Title: Pseudomonas aeruginosa PA0505 (Pyrroloquinoline quinone biosynthesis protein PqqE) [Q9I613]

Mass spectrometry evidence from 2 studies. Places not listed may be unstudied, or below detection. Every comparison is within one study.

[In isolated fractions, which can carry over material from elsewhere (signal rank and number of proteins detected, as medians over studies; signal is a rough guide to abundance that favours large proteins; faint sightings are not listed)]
cultured cells, culture medium — no. 97 of 590 (1 study)

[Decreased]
Pseudomonas aeruginosa cultured in LB medium to early stationary phase | oxaborole-resistant mutant 5 vs wild type | 1.7-fold (n=4)
Pseudomonas aeruginosa cultured in LB medium to early stationary phase | oxaborole-resistant mutant 7 vs wild type | 1.6-fold (n=4)